== Equus caballus ADIPOQ (Adiponectin, C1Q and collagen domain containing) ==

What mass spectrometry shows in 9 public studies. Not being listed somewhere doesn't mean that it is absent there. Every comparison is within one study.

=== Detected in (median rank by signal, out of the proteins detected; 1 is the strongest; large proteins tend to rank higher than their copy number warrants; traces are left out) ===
- superficial digital flexor tendon; rank 62 of 4600 (1 study)
- common digital extensor tendon; rank 59 of 3800 (1 study)
- deep digital flexor tendon; rank 72 of 3900 (1 study)
- left atrium; rank 150 of 3100 (3 studies, 78 to 590)
- right atrium; rank 240 of 3900 (2 studies, 130 to 360)
- left ventricle; rank 240 of 3600 (2 studies, 110 to 370)
- blood plasma; rank 71 of 130 (1 study)
- right ventricle; rank 440 of 4600 (1 study)
- endometrium; rank 410 of 2000 (1 study)
- articular cartilage; rank 670 of 3000 (1 study)
- dental pulp; rank 500 of 880 (1 study)

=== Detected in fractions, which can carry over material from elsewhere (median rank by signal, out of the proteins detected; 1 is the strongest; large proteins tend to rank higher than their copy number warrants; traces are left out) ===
- blood plasma, depleted of abundant proteins; rank 95 of 930 (1 study)